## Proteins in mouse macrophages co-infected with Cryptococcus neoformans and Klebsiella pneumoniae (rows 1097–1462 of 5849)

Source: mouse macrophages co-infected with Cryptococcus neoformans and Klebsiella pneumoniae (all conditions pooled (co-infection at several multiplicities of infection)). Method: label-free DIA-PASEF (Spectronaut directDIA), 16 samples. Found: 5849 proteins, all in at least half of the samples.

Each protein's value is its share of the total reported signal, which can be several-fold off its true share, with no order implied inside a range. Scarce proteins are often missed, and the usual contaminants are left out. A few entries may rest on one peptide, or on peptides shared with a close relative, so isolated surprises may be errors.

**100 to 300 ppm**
gene	accession	description	matched_species
Abi1	Q8CBW3	Abl interactor 1	Mus musculus
Acad9	Q8JZN5	Complex I assembly factor ACAD9, mitochondrial	Mus musculus
Acads	Q07417	Short-chain specific acyl-CoA dehydrogenase, mitochondrial	Mus musculus
Aimp2	Q8R010	Aminoacyl tRNA synthase complex-interacting multifunctional protein 2	Mus musculus
Arf1	P84078	ADP-ribosylation factor 1	Mus musculus
Brox	Q8K2Q7	BRO1 domain-containing protein BROX	Mus musculus
CNA06820	Q5KNE0	PRCDNA87, putative	Cryptococcus neoformans
Csrp1	P97315	Cysteine and glycine-rich protein 1	Mus musculus
Cth	Q8VCN5	Cystathionine gamma-lyase	Mus musculus
Ddx18	Q8K363	ATP-dependent RNA helicase DDX18	Mus musculus
Dimt1	Q9D0D4	Dimethyladenosine transferase	Mus musculus
Dkc1	Q9ESX5	H/ACA ribonucleoprotein complex subunit DKC1	Mus musculus
Dnaja3	Q99M87	DnaJ homolog subfamily A member 3, mitochondrial	Mus musculus
Emc6	Q9CQW0	ER membrane protein complex subunit 6	Mus musculus
Ergic1	Q9DC16	Endoplasmic reticulum-Golgi intermediate compartment protein 1	Mus musculus
FAM120A	Q6A0A9	Constitutive coactivator of PPAR-gamma-like protein 1	Mus musculus
Gtf2f2	Q8R0A0	General transcription factor IIF subunit 2	Mus musculus
H2az1/H2az2	P0C0S6	Histone H2A.Z	Mus musculus
Hnrnpa0	Q9CX86	Heterogeneous nuclear ribonucleoprotein A0	Mus musculus
Ifi30	Q9ESY9	Gamma-interferon-inducible lysosomal thiol reductase	Mus musculus
Ilf2	Q9CXY6	Interleukin enhancer-binding factor 2	Mus musculus
Junb	P09450	Transcription factor JunB	Mus musculus
Lig1	P37913	DNA ligase 1	Mus musculus
Lims1	Q99JW4	LIM and senescent cell antigen-like-containing domain protein 1	Mus musculus
Mpp1	P70290	55 kDa erythrocyte membrane protein	Mus musculus
Myo1f	P70248	Unconventional myosin-If	Mus musculus
Napa	Q9DB05	Alpha-soluble NSF attachment protein	Mus musculus
Ndrg1	Q62433	Protein NDRG1	Mus musculus
Nob1	Q8BW10	RNA-binding protein NOB1	Mus musculus
Nomo1	Q6GQT9	BOS complex subunit NOMO1	Mus musculus
Npm3	Q9CPP0	Nucleoplasmin-3	Mus musculus
Nras	P08556	GTPase NRas	Mus musculus
Nsfl1c	Q9CZ44	NSFL1 cofactor p47	Mus musculus
Nucb1	Q02819	Nucleobindin-1	Mus musculus
Nup98	Q6PFD9	Nuclear pore complex protein Nup98-Nup96	Mus musculus
Papola	Q61183	Poly(A) polymerase alpha	Mus musculus
Pdcl3	Q8BVF2	Phosducin-like protein 3	Mus musculus
Pepd	Q11136	Xaa-Pro dipeptidase	Mus musculus
Prpf40a	Q9R1C7	Pre-mRNA-processing factor 40 homolog A	Mus musculus
Pwp2	Q8BU03	Periodic tryptophan protein 2 homolog	Mus musculus
Pycr2	Q922Q4	Pyrroline-5-carboxylate reductase 2	Mus musculus
Rab5c	P35278	Ras-related protein Rab-5C	Mus musculus
Rexo2	Q9D8S4	Oligoribonuclease, mitochondrial	Mus musculus
Rpl7l1	Q9D8M4	Large ribosomal subunit protein uL30-like 1	Mus musculus
Sart1	Q9Z315	U4/U6.U5 tri-snRNP-associated protein 1	Mus musculus
Scly	Q9JLI6	Selenocysteine lyase	Mus musculus
Sf3a3	Q9D554	Splicing factor 3A subunit 3	Mus musculus
Smchd1	Q6P5D8	Structural maintenance of chromosomes flexible hinge domain-containing protein 1	Mus musculus
Smyd5	Q3TYX3	Protein-lysine N-trimethyltransferase SMYD5	Mus musculus
Steap3	Q8CI59	Metalloreductase STEAP3	Mus musculus
Tbc1d15	Q9CXF4	TBC1 domain family member 15	Mus musculus
Timm13	P62075	Mitochondrial import inner membrane translocase subunit Tim13	Mus musculus
Tmx1	Q8VBT0	Thioredoxin-related transmembrane protein 1	Mus musculus
Tnpo1	Q8BFY9	Transportin-1	Mus musculus
Utp4	Q8R2N2	U3 small nucleolar RNA-associated protein 4 homolog	Mus musculus
Vcl	Q64727	Vinculin	Mus musculus
Vma21	Q78T54	Vacuolar ATPase assembly integral membrane protein Vma21	Mus musculus
Wasf2	Q8BH43	Actin-binding protein WASF2	Mus musculus
Wdr5	P61965	WD repeat-containing protein 5	Mus musculus
Wdr77	Q99J09	Methylosome protein WDR77	Mus musculus
Yme1l1	O88967	ATP-dependent zinc metalloprotease YME1L1	Mus musculus

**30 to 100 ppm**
gene_name	accession	name	matched_species
Abhd12	Q99LR1	Lysophosphatidylserine lipase ABHD12	Mus musculus
Abr	Q5SSL4	Active breakpoint cluster region-related protein	Mus musculus
Acaca	Q5SWU9	Acetyl-CoA carboxylase 1	Mus musculus
Aco1	P28271	Cytoplasmic aconitate hydratase	Mus musculus
Actl6a	Q9Z2N8	Actin-like protein 6A	Mus musculus
Afg3l2	Q8JZQ2	Mitochondrial inner membrane m-AAA protease component AFG3L2	Mus musculus
Ak3	Q9WTP7	GTP:AMP phosphotransferase AK3, mitochondrial	Mus musculus
Alad	P10518	Delta-aminolevulinic acid dehydratase	Mus musculus
Alcam	Q61490	CD166 antigen	Mus musculus
Aldh3b1	Q80VQ0	Aldehyde dehydrogenase family 3 member B1	Mus musculus
Aldoc	P05063	Fructose-bisphosphate aldolase C	Mus musculus
Alg11	Q3TZM9	GDP-Man:Man(3)GlcNAc(2)-PP-Dol alpha-1,2-mannosyltransferase	Mus musculus
Ankrd24	Q80VM7	Ankyrin repeat domain-containing protein 24	Mus musculus
Ap1g1	P22892	AP-1 complex subunit gamma-1	Mus musculus
Ap1g2	O88512	AP-1 complex subunit gamma-like 2	Mus musculus
Ap2a2	P17427	AP-2 complex subunit alpha-2	Mus musculus
Ap3b1	Q9Z1T1	AP-3 complex subunit beta-1	Mus musculus
Apbb1ip	Q8R5A3	Amyloid beta A4 precursor protein-binding family B member 1-interacting protein	Mus musculus
Arf6	P62331	ADP-ribosylation factor 6	Mus musculus
Arhgap17	Q3UIA2	Rho GTPase-activating protein 17	Mus musculus
Arhgef1	Q61210	Rho guanine nucleotide exchange factor 1	Mus musculus
Arl2	Q9D0J4	ADP-ribosylation factor-like protein 2	Mus musculus
Arl6ip5	Q8R5J9	PRA1 family protein 3	Mus musculus
Arpc5l	Q9D898	Actin-related protein 2/3 complex subunit 5-like protein	Mus musculus
Asl	Q91YI0	Argininosuccinate lyase	Mus musculus
Atp2b1	G5E829	Plasma membrane calcium-transporting ATPase 1	Mus musculus
Atp5mj	P56379	ATP synthase F(0) complex subunit j, mitochondrial	Mus musculus
Atp6v1e1	P50518	V-type proton ATPase subunit E 1	Mus musculus
Atxn2l	Q7TQH0	Ataxin-2-like protein	Mus musculus
Bag6	Q9Z1R2	Large proline-rich protein BAG6	Mus musculus
Baz1b	Q9Z277	Tyrosine-protein kinase BAZ1B	Mus musculus
Bckdha	P50136	2-oxoisovalerate dehydrogenase subunit alpha, mitochondrial	Mus musculus
Bckdhb	Q6P3A8	2-oxoisovalerate dehydrogenase subunit beta, mitochondrial	Mus musculus
Bzw2	Q2L4X1	eIF5-mimic protein 1	Mus musculus
Casp1	P29452	Caspase-1	Mus musculus
Cbr3	Q8K354	Carbonyl reductase [NADPH] 3	Mus musculus
Cbx3	P23198	Chromobox protein homolog 3	Mus musculus
Ccdc22	Q9JIG7	Coiled-coil domain-containing protein 22	Mus musculus
Cd63	P41731	CD63 antigen	Mus musculus
Cdc123	Q8CII2	Translation initiation factor eIF2 assembly protein	Mus musculus
Cdk11b	P24788	Cyclin-dependent kinase 11B	Mus musculus
Cdk2	P97377	Cyclin-dependent kinase 2	Mus musculus
Cept1	Q8BGS7	Choline/ethanolaminephosphotransferase 1	Mus musculus
Chchd4	Q8VEA4	Mitochondrial intermembrane space import and assembly protein 40	Mus musculus
Clint1	Q99KN9	Clathrin interactor 1	Mus musculus
Clptm1	Q8VBZ3	Putative lipid scramblase CLPTM1	Mus musculus
Clpx	Q9JHS4	ATP-dependent clpX-like chaperone, mitochondrial	Mus musculus
Cltb	Q6IRU5	Clathrin light chain B	Mus musculus
CNC00310	Q5KL93	Hmp1 protein, putative	Cryptococcus neoformans
CNE03550	Q5KGH8	D-lactaldehyde dehydrogenase, putative	Cryptococcus neoformans
CNF00570	Q5KFU0	ATP synthase subunit beta	Cryptococcus neoformans
CNJ01960	Q5KAE8	Uncharacterized protein	Cryptococcus neoformans
CNK02370	Q5K9D1	Aldehyde reductase i, putative	Cryptococcus neoformans
CNL04260	Q5K8W5	Iron-sulfur cluster biogenesis chaperone, mitochondrial	Cryptococcus neoformans
Cnpy2	Q9QXT0	Protein canopy homolog 2	Mus musculus
Commd3	Q63829	COMM domain-containing protein 3	Mus musculus
Cops4	O88544	COP9 signalosome complex subunit 4	Mus musculus
Copz1	P61924	Coatomer subunit zeta-1	Mus musculus
Coro7	Q9D2V7	Coronin-7	Mus musculus
Cox5a	P12787	Cytochrome c oxidase subunit 5A, mitochondrial	Mus musculus
Creg1	O88668	Protein CREG1	Mus musculus
Csnk2a1	Q60737	Casein kinase II subunit alpha	Mus musculus
Ctbp2	P56546	C-terminal-binding protein 2	Mus musculus
Cul4b	A2A432	Cullin-4B	Mus musculus
Cyb5a	P56395	Cytochrome b5	Mus musculus
Cybb	Q61093	NADPH oxidase 2	Mus musculus
Cycs	P62897	Cytochrome c, somatic	Mus musculus
Dap3	Q9ER88	Small ribosomal subunit protein mS29	Mus musculus
Dbnl	Q62418	Drebrin-like protein	Mus musculus
Dctn1	O08788	Dynactin subunit 1	Mus musculus
Dctn2	Q99KJ8	Dynactin subunit 2	Mus musculus
Ddt	O35215	D-dopachrome decarboxylase	Mus musculus
Ddx20	Q9JJY4	Probable ATP-dependent RNA helicase DDX20	Mus musculus
Ddx41	Q91VN6	Probable ATP-dependent RNA helicase DDX41	Mus musculus
Dnaja1	P63037	DnaJ homolog subfamily A member 1	Mus musculus
Dnaja2	Q9QYJ0	DnaJ homolog subfamily A member 2	Mus musculus
Dnajc7	Q9QYI3	DnaJ homolog subfamily C member 7	Mus musculus
Dnajc8	Q6NZB0	DnaJ homolog subfamily C member 8	Mus musculus
Dnajc9	Q91WN1	DnaJ homolog subfamily C member 9	Mus musculus
Dnm1l	Q8K1M6	Dynamin-1-like protein	Mus musculus
Dpp3	Q99KK7	Dipeptidyl peptidase 3	Mus musculus
Drap1	Q9D6N5	Dr1-associated corepressor	Mus musculus
Edc4	Q3UJB9	Enhancer of mRNA-decapping protein 4	Mus musculus
Edf1	Q9JMG1	Endothelial differentiation-related factor 1	Mus musculus
Ehd4	Q9EQP2	EH domain-containing protein 4	Mus musculus
Eif2b4	Q61749	Translation initiation factor eIF2B subunit delta	Mus musculus
Eif2b5	Q8CHW4	Translation initiation factor eIF2B subunit epsilon	Mus musculus
Elob	P62869	Elongin-B	Mus musculus
Elp2	Q91WG4	Elongator complex protein 2	Mus musculus
Emc1	Q8C7X2	ER membrane protein complex subunit 1	Mus musculus
Eml2	Q7TNG5	Echinoderm microtubule-associated protein-like 2	Mus musculus
Eml4	Q3UMY5	Echinoderm microtubule-associated protein-like 4	Mus musculus
Enoph1	Q8BGB7	Enolase-phosphatase E1	Mus musculus
Epb41l2	O70318	Band 4.1-like protein 2	Mus musculus
Erp44	Q9D1Q6	Endoplasmic reticulum resident protein 44	Mus musculus
Esyt1	Q3U7R1	Extended synaptotagmin-1	Mus musculus
Exosc6	Q8BTW3	Exosome complex component MTR3	Mus musculus
F13a1	Q8BH61	Coagulation factor XIII A chain	Mus musculus
Fip1l1	Q9D824	Pre-mRNA 3'-end-processing factor FIP1	Mus musculus
Flii	Q9JJ28	Protein flightless-1 homolog	Mus musculus
Fmnl1	Q9JL26	Formin-like protein 1	Mus musculus
Fth1	P09528	Ferritin heavy chain	Mus musculus
G3bp2	P97379	Ras GTPase-activating protein-binding protein 2	Mus musculus
Galnt7	Q80VA0	N-acetylgalactosaminyltransferase 7	Mus musculus
Gatd3	Q9D172	Glutamine amidotransferase-like class 1 domain-containing protein 3, mitochondrial	Mus musculus
Gcat	O88986	2-amino-3-ketobutyrate coenzyme A ligase, mitochondrial	Mus musculus
Gcc2	Q8CHG3	GRIP and coiled-coil domain-containing protein 2	Mus musculus
Gclc	P97494	Glutamate--cysteine ligase catalytic subunit	Mus musculus
Gla	P51569	Alpha-galactosidase A	Mus musculus
Gmpr2	Q99L27	GMP reductase 2	Mus musculus
Gna13	P27601	Guanine nucleotide-binding protein subunit alpha-13	Mus musculus
Gnai3	Q9DC51	Guanine nucleotide-binding protein G(i) subunit alpha-3	Mus musculus
Gnl1	P36916	Guanine nucleotide-binding protein-like 1	Mus musculus
Gpd1l	Q3ULJ0	Glycerol-3-phosphate dehydrogenase 1-like protein	Mus musculus
Gphn	Q8BUV3	Gephyrin	Mus musculus
Gps1	Q99LD4	COP9 signalosome complex subunit 1	Mus musculus
Grhpr	Q91Z53	Glyoxylate reductase/hydroxypyruvate reductase	Mus musculus
Grk2	Q99MK8	Beta-adrenergic receptor kinase 1	Mus musculus
Gtf2b	P62915	Transcription initiation factor IIB	Mus musculus
Gtf2f1	Q3THK3	General transcription factor IIF subunit 1	Mus musculus
Gys1	Q9Z1E4	Glycogen [starch] synthase, muscle	Mus musculus
H2-K1	P01902	H-2 class I histocompatibility antigen, K-D alpha chain	Mus musculus
Hexa	P29416	Beta-hexosaminidase subunit alpha	Mus musculus
Hibch	Q8QZS1	3-hydroxyisobutyryl-CoA hydrolase, mitochondrial	Mus musculus
Hk1	P17710	Hexokinase-1	Mus musculus
Hmgb3	O54879	High mobility group protein B3	Mus musculus
Hmgcl	P38060	Hydroxymethylglutaryl-CoA lyase, mitochondrial	Mus musculus
Hmox1	P14901	Heme oxygenase 1	Mus musculus
Hnrnpul2	Q00PI9	Heterogeneous nuclear ribonucleoprotein U-like protein 2	Mus musculus
Hspbp1	Q99P31	Hsp70-binding protein 1	Mus musculus
Iars2	Q8BIJ6	Isoleucine--tRNA ligase, mitochondrial	Mus musculus
Icam1	P13597	Intercellular adhesion molecule 1	Mus musculus
Igsf8	Q8R366	Immunoglobulin superfamily member 8	Mus musculus
Ik	Q9Z1M8	Protein Red	Mus musculus
Il1b	P10749	Interleukin-1 beta	Mus musculus
Ilf3	Q9Z1X4	Interleukin enhancer-binding factor 3	Mus musculus
Inppl1	Q6P549	Phosphatidylinositol 3,4,5-trisphosphate 5-phosphatase 2	Mus musculus
Isoc1	Q91V64	Isochorismatase domain-containing protein 1	Mus musculus
Itga4	Q00651	Integrin alpha-4	Mus musculus
Itgam	P05555	Integrin alpha-M	Mus musculus
Ivd	Q9JHI5	Isovaleryl-CoA dehydrogenase, mitochondrial	Mus musculus
Kcnab2	P62482	Voltage-gated potassium channel subunit beta-2	Mus musculus
Kpna1	Q60960	Importin subunit alpha-5	Mus musculus
Kpna6	O35345	Importin subunit alpha-7	Mus musculus
Krr1	Q8BGA5	KRR1 small subunit processome component homolog	Mus musculus
Lancl1	O89112	Glutathione S-transferase LANCL1	Mus musculus
Larp4b	Q6A0A2	La-related protein 4B	Mus musculus
Lars2	Q8VDC0	Probable leucine--tRNA ligase, mitochondrial	Mus musculus
Lbr	Q3U9G9	Delta(14)-sterol reductase LBR	Mus musculus
Lgals1	P16045	Galectin-1	Mus musculus
Lman1	Q9D0F3	Protein ERGIC-53	Mus musculus
Lmnb2	P21619	Lamin-B2	Mus musculus
Lpxn	Q99N69	Leupaxin	Mus musculus
Lrrc47	Q505F5	Leucine-rich repeat-containing protein 47	Mus musculus
Ly9	Q01965	T-lymphocyte surface antigen Ly-9	Mus musculus
Lyn	P25911	Tyrosine-protein kinase Lyn	Mus musculus
Mak16	Q8BGS0	Protein MAK16 homolog	Mus musculus
Map7d1	A2AJI0	MAP7 domain-containing protein 1	Mus musculus
Mavs	Q8VCF0	Mitochondrial antiviral-signaling protein	Mus musculus
Mcts1	Q9DB27	Malignant T-cell-amplified sequence 1	Mus musculus
Mef2a	Q60929	Myocyte-specific enhancer factor 2A	Mus musculus
Memo1	Q91VH6	Protein MEMO1	Mus musculus
Mettl1	Q9Z120	tRNA (guanine-N(7)-)-methyltransferase	Mus musculus
Mlec	Q6ZQI3	Malectin	Mus musculus
Mmtag2	Q99LX5	Multiple myeloma tumor-associated protein 2 homolog	Mus musculus
Mri1	Q9CQT1	Methylthioribose-1-phosphate isomerase	Mus musculus
Mrpl11	Q9CQF0	Large ribosomal subunit protein uL11m	Mus musculus
Mrpl15	Q9CPR5	Large ribosomal subunit protein uL15m	Mus musculus
Mrpl21	Q9D1N9	Large ribosomal subunit protein bL21m	Mus musculus
Mrpl22	Q8BU88	Large ribosomal subunit protein uL22m	Mus musculus
Mrpl28	Q9D1B9	Large ribosomal subunit protein bL28m	Mus musculus
Mrps30	Q9D0G0	Large ribosomal subunit protein mL65	Mus musculus
Mrps34	Q9JIK9	Small ribosomal subunit protein mS34	Mus musculus
Mrto4	Q9D0I8	mRNA turnover protein 4 homolog	Mus musculus
Msh6	P54276	DNA mismatch repair protein Msh6	Mus musculus
Mtpn	P62774	Myotrophin	Mus musculus
Mtx1	P47802	Metaxin-1	Mus musculus
Mtx2	O88441	Metaxin-2	Mus musculus
Myef2	Q8C854	Myelin expression factor 2	Mus musculus
Myo1c	Q9WTI7	Unconventional myosin-Ic	Mus musculus
Myo1g	Q5SUA5	Unconventional myosin-Ig	Mus musculus
Naa25	Q8BWZ3	N-alpha-acetyltransferase 25, NatB auxiliary subunit	Mus musculus
Ncbp1	Q3UYV9	Nuclear cap-binding protein subunit 1	Mus musculus
Ndufa13	Q9ERS2	NADH dehydrogenase [ubiquinone] 1 alpha subcomplex subunit 13	Mus musculus
Ndufa8	Q9DCJ5	NADH dehydrogenase [ubiquinone] 1 alpha subcomplex subunit 8	Mus musculus
Ndufv2	Q9D6J6	NADH dehydrogenase [ubiquinone] flavoprotein 2, mitochondrial	Mus musculus
Nedd8	P29595	Ubiquitin-like protein NEDD8	Mus musculus
Nle1	Q8VEJ4	Notchless protein homolog 1	Mus musculus
Nol11	Q8BJW5	Nucleolar protein 11	Mus musculus
Npc2	Q9Z0J0	NPC intracellular cholesterol transporter 2	Mus musculus
Npepl1	Q6NSR8	Probable aminopeptidase NPEPL1	Mus musculus
Nt5c3b	Q3UFY7	7-methylguanosine phosphate-specific 5'-nucleotidase	Mus musculus
Nudcd2	Q9CQ48	NudC domain-containing protein 2	Mus musculus
Nup133	Q8R0G9	Nuclear pore complex protein Nup133	Mus musculus
Nup155	Q99P88	Nuclear pore complex protein Nup155	Mus musculus
Nup160	Q9Z0W3	Nuclear pore complex protein Nup160	Mus musculus
Nup50	Q9JIH2	Nuclear pore complex protein Nup50	Mus musculus
Nxf1	Q99JX7	Nuclear RNA export factor 1	Mus musculus
Ostc	Q78XF5	Oligosaccharyltransferase complex subunit OSTC	Mus musculus
Pals2	Q9JLB0	Protein PALS2	Mus musculus
Pdap1	Q3UHX2	28 kDa heat- and acid-stable phosphoprotein	Mus musculus
Pdcd10	Q8VE70	Programmed cell death protein 10	Mus musculus
Pdxk	Q8K183	Pyridoxal kinase	Mus musculus
Peak1	Q69Z38	Inactive tyrosine-protein kinase PEAK1	Mus musculus
Pelp1	Q9DBD5	Proline-, glutamic acid- and leucine-rich protein 1	Mus musculus
Pgrmc2	Q80UU9	Membrane-associated progesterone receptor component 2	Mus musculus
Phf5a	P83870	PHD finger-like domain-containing protein 5A	Mus musculus
Pld3	O35405	5'-3' exonuclease PLD3	Mus musculus
Plgrkt	Q9D3P8	Plasminogen receptor (KT)	Mus musculus
Plpbp	Q9Z2Y8	Pyridoxal phosphate homeostasis protein	Mus musculus
Plxnb2	B2RXS4	Plexin-B2	Mus musculus
Pnpt1	Q8K1R3	Polyribonucleotide nucleotidyltransferase 1, mitochondrial	Mus musculus
Pold1	P52431	DNA polymerase delta catalytic subunit	Mus musculus
Polr2a	P08775	DNA-directed RNA polymerase II subunit RPB1	Mus musculus
Ppm1g	Q61074	Protein phosphatase 1G	Mus musculus
Preb	Q9WUQ2	Guanine nucleotide-exchange factor SEC12	Mus musculus
Prkacb	P68181	cAMP-dependent protein kinase catalytic subunit beta	Mus musculus
Prkar1a	Q9DBC7	cAMP-dependent protein kinase type I-alpha regulatory subunit	Mus musculus
Psmb2	Q9R1P3	Proteasome subunit beta type-2	Mus musculus
Psmc5	P62196	26S proteasome regulatory subunit 8	Mus musculus
Psmd12	Q9D8W5	26S proteasome non-ATPase regulatory subunit 12	Mus musculus
Psmg1	Q9JK23	Proteasome assembly chaperone 1	Mus musculus
Pus1	Q9WU56	Pseudouridylate synthase 1 homolog	Mus musculus
Qtrt1	Q9JMA2	Queuine tRNA-ribosyltransferase catalytic subunit 1	Mus musculus
Rab21	P35282	Ras-related protein Rab-21	Mus musculus
Rab3gap2	Q8BMG7	Rab3 GTPase-activating protein non-catalytic subunit	Mus musculus
Rabggta	Q9JHK4	Geranylgeranyl transferase type-2 subunit alpha	Mus musculus
Rabif	Q91X96	Guanine nucleotide exchange factor MSS4	Mus musculus
Rad23b	P54728	UV excision repair protein RAD23 homolog B	Mus musculus
Ranbp3	Q9CT10	Ran-binding protein 3	Mus musculus
Raver1	Q9CW46	Ribonucleoprotein PTB-binding 1	Mus musculus
Rbm25	B2RY56	RNA-binding protein 25	Mus musculus
Rbpj	P31266	Recombining binding protein suppressor of hairless	Mus musculus
Rfc2	Q9WUK4	Replication factor C subunit 2	Mus musculus
Rock2	P70336	Rho-associated protein kinase 2	Mus musculus
Rpa3	Q9CQ71	Replication protein A 14 kDa subunit	Mus musculus
Rpap2	Q8VC34	Putative RNA polymerase II subunit B1 CTD phosphatase Rpap2	Mus musculus
Rpl36a	P83882	Large ribosomal subunit protein eL42	Mus musculus
Rrbp1	Q99PL5	Ribosome-binding protein 1	Mus musculus
Rrp1b	Q91YK2	Ribosomal RNA processing protein 1 homolog B	Mus musculus
Rtf1	A2AQ19	RNA polymerase-associated protein RTF1 homolog	Mus musculus
Rtn4	Q99P72	Reticulon-4	Mus musculus
Sacm1l	Q9EP69	Phosphatidylinositol-3-phosphatase SAC1	Mus musculus
Sar1b	Q9CQC9	Small COPII coat GTPase SAR1B	Mus musculus
Sdad1	Q80UZ2	Protein SDA1 homolog	Mus musculus
Sec23ip	Q6NZC7	SEC23-interacting protein	Mus musculus
Sec61a1	P61620	Protein transport protein Sec61 subunit alpha isoform 1	Mus musculus
Septin7	O55131	Septin-7	Mus musculus
Sf3a1	Q8K4Z5	Splicing factor 3A subunit 1	Mus musculus
Slc2a1	P17809	Solute carrier family 2, facilitated glucose transporter member 1	Mus musculus
Smc3	Q9CW03	Structural maintenance of chromosomes protein 3	Mus musculus
Smpdl3b	P58242	Acid sphingomyelinase-like phosphodiesterase 3b	Mus musculus
Sms	P97355	Spermine synthase	Mus musculus
Snrnp40	Q6PE01	U5 small nuclear ribonucleoprotein 40 kDa protein	Mus musculus
Snrpb/Snrpn	P27048	Small nuclear ribonucleoprotein-associated protein B	Mus musculus
Snrpb2	Q9CQI7	U2 small nuclear ribonucleoprotein B''	Mus musculus
Spns1	Q8R0G7	Protein spinster homolog 1	Mus musculus
Sptbn1	Q62261	Spectrin beta chain, non-erythrocytic 1	Mus musculus
Srp54	P14576	Signal recognition particle subunit SRP54	Mus musculus
Srp68	Q8BMA6	Signal recognition particle subunit SRP68	Mus musculus
Srprb	P47758	Signal recognition particle receptor subunit beta	Mus musculus
Ssu72	Q9CY97	RNA polymerase II subunit A C-terminal domain phosphatase SSU72	Mus musculus
Stat1	P42225	Signal transducer and activator of transcription 1	Mus musculus
Stom	P54116	Stomatin	Mus musculus
Stt3a	P46978	Dolichyl-diphosphooligosaccharide--protein glycosyltransferase subunit STT3A	Mus musculus
Stub1	Q9WUD1	E3 ubiquitin-protein ligase CHIP	Mus musculus
Sub1	P11031	Activated RNA polymerase II transcriptional coactivator p15	Mus musculus
Sugt1	Q9CX34	Protein SGT1 homolog	Mus musculus
Supt4h1a/Supt4h1b	P63271	Transcription elongation factor SPT4-A	Mus musculus
Supt6h	Q62383	Transcription elongation factor SPT6	Mus musculus
Tbl3	Q8C4J7	Transducin beta-like protein 3	Mus musculus
Tbrg4	Q91YM4	FAST kinase domain-containing protein 4	Mus musculus
Thumpd1	Q99J36	THUMP domain-containing protein 1	Mus musculus
Timm8a1	Q9WVA2	Mitochondrial import inner membrane translocase subunit Tim8 A	Mus musculus
Timm9	Q9WV98	Mitochondrial import inner membrane translocase subunit Tim9	Mus musculus
Tmem70	Q921N7	Transmembrane protein 70, mitochondrial	Mus musculus
Tmlhe	Q91ZE0	Trimethyllysine dioxygenase, mitochondrial	Mus musculus
Tomm34	Q9CYG7	Mitochondrial import receptor subunit TOM34	Mus musculus
Tomm40	Q9QYA2	Mitochondrial import receptor subunit TOM40 homolog	Mus musculus
Tomm70	Q9CZW5	Mitochondrial import receptor subunit TOM70	Mus musculus
Tra2a	Q6PFR5	Transformer-2 protein homolog alpha	Mus musculus
Trim14	Q8BVW3	Tripartite motif-containing protein 14	Mus musculus
Trnt1	Q8K1J6	CCA tRNA nucleotidyltransferase 1, mitochondrial	Mus musculus
Tsr1	Q5SWD9	Pre-rRNA-processing protein TSR1 homolog	Mus musculus
Ttc1	Q91Z38	Tetratricopeptide repeat protein 1	Mus musculus
Twf2	Q9Z0P5	Twinfilin-2	Mus musculus
Txnl1	Q8CDN6	Thioredoxin-like protein 1	Mus musculus
Ube2c	Q9D1C1	Ubiquitin-conjugating enzyme E2 C	Mus musculus
Ube2e3/Ube2e2	P52483	Ubiquitin-conjugating enzyme E2 E3	Mus musculus
Ubqln1	Q8R317	Ubiquilin-1	Mus musculus
Ufd1	P70362	Ubiquitin recognition factor in ER-associated degradation protein 1	Mus musculus
Ufl1	Q8CCJ3	E3 UFM1-protein ligase 1	Mus musculus
Usp7	Q6A4J8	Ubiquitin carboxyl-terminal hydrolase 7	Mus musculus
Vapa	Q9WV55	Vesicle-associated membrane protein-associated protein A	Mus musculus
Vkorc1	Q9CRC0	Vitamin K epoxide reductase complex subunit 1	Mus musculus
Vkorc1l1	Q6TEK5	Vitamin K epoxide reductase complex subunit 1-like protein 1	Mus musculus
Vps11	Q91W86	Vacuolar protein sorting-associated protein 11 homolog	Mus musculus
Vps33a	Q9D2N9	Vacuolar protein sorting-associated protein 33A	Mus musculus
Vps35l	Q8BWQ6	VPS35 endosomal protein-sorting factor-like	Mus musculus
Vrk1	Q80X41	Serine/threonine-protein kinase VRK1	Mus musculus
Wdr18	Q4VBE8	WD repeat-containing protein 18	Mus musculus
Xpo1	Q6P5F9	Exportin-1	Mus musculus
Ybx3	Q9JKB3	Y-box-binding protein 3	Mus musculus
Zc3hav1	Q3UPF5	Zinc finger CCCH-type antiviral protein 1	Mus musculus
Znf622	Q91VY9	Cytoplasmic 60S subunit biogenesis factor ZNF622	Mus musculus